Title: LOC107908920 – methylmalonate-semialdehyde dehydrogenase (CoA acylating), Gossypium hirsutum [A0A1U8JSF7]

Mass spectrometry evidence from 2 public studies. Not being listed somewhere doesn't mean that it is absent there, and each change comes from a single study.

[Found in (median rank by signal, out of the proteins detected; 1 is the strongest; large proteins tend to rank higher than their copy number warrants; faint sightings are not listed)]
pollen — no. 480 of 810 (1 study)
anther — no. 960 of 3100 (1 study)
pollen, tetrad stage — no. 1200 of 4400 (1 study)
pollen, binucleate microspore stage — no. 1200 of 4500 (1 study)
pollen, uninucleate microspore stage — no. 1200 of 4400 (1 study)
mature pollen — no. 1400 of 4400 (1 study)
leaf — no. 2000 of 3000 (1 study)